## Positive-mode metabolite profile of GFP-transduced human fibroblast-derived induced neurons from non-demented donors

Dermal fibroblasts from older donors without dementia were reprogrammed directly into neurons with the transcription factors Ascl1 and Ngn2, sorted for the neuronal surface marker PSA-NCAM, and transduced with a GFP-only lentivirus as the control for PKM2 overexpression. PKM2 is a less active splice form of pyruvate kinase linked to aerobic glycolysis. Cells were given 13C-labelled glucose for six hours before extraction and analysis by reversed-phase LC-MS in positive ion mode.

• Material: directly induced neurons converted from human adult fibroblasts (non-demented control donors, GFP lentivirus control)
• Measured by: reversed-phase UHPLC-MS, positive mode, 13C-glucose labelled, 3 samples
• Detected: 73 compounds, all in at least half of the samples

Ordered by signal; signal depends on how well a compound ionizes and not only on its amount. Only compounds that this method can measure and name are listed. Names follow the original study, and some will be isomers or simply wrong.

Leucine; Hypoxanthine; Phenylalanine; Choline; Tyrosine; Arginine; Carnitine; 5-Oxoproline; Creatine; Methionine; CAR 2:0; Valine; Proline; Inosine; S-Adenosylhomocysteine; Nicotinamide; Acetylcholine; Tryptophan.
Lysine; Picolinic acid; Guanine; Spermidine; Alanine; Glutamic acid; AMP; Uracil; Phosphoserine; GMP; CAR 5:0; Guanosine; Putrescine; Threonine; Glutathione; Cytidine; Histidine; gamma-Glutamylputrescine.
Ornithine; N-Formylkynurenine; NAD+; Serine; Spermine; Ribose; Phosphocreatine; UMP; Pyridoxal; Erythrose 4-phosphate; Xanthine; Adenine; gamma-Glutamyl-gamma-aminobutyric acid; Glutamine; Cysteic acid; CAR 3:0; Aspartic acid; CAR 5:0;OH.
8-Methoxykynurenic acid; Adenosine; Cytosine; Phosphoethanolamine; 2-Hydroxyglutaric acid or Citramalic acid; Glycerol 3-phosphate; Allantoic acid; CAR 8:0; Indolepyruvic acid; Indole-3-acetaldehyde; NADH; Thymidine; Cadaverine; 2-Aminomuconic acid; 6-Hydroxykynurenic acid; Kynurenine; IMP; CMP.
Cysteine.

Amino acids, led by leucine, phenylalanine, tyrosine, arginine, methionine and valine, dominate the list alongside the purine breakdown product hypoxanthine. Choline and acetylcholine, carnitine with acetylcarnitine, and creatine are also prominent, consistent with neuronal and energy-buffering metabolism.